# mino (BcDNA.GH07066), Drosophila melanogaster

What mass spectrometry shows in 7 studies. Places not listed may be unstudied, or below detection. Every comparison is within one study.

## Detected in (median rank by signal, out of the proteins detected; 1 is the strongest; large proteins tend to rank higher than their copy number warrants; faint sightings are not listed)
* S2R+ cells	rank 2100 of 4200 (1 study)
* prepupa	rank 2900 of 6900 (1 study)
* larva	rank 2700 of 5100 (2 studies, 2600 to 2900)
* testis	rank 3100 of 5700 (1 study)

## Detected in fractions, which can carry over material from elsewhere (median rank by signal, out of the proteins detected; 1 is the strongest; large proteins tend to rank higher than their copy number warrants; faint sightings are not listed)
* S2 cells, lipid droplets	rank 260 of 4100 (1 study)

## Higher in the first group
* heterozygous atg2 mutation vs mtDNA mutator alone, in whole third instar Drosophila melanogaster larvae: 1.5x (n=4)

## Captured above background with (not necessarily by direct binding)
* Golgi Mgat2-TurboID vs lacZ without TurboID, in NeutrAvidin pull-downs of biotinylated proteins from fat body of Drosophila melanogaster larvae 6 h after wing imaginal disc ablation: 4.3x (n=3)
* detour:GFP pull-down vs GFP alone, in anti-GFP pull-downs from Drosophila S2 cells vs anti-GFP pull-downs from Drosophila S2 cells expressing GFP: quantified only in detour:GFP (n=3)